Rxra Retinoic acid receptor RXR-alpha, Rattus norvegicus

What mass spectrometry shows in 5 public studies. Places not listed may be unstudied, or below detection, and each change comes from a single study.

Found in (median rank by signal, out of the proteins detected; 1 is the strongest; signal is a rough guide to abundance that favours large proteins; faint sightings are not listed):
liver  no. 2400 of 5600 (2 studies, 2000 to 2800)
kidney  no. 4000 of 7600 (2 studies, 3500 to 4400)
frontal cortex  no. 3200 of 4800 (1 study)
INS-1E cells  no. 6000 of 10000 (1 study)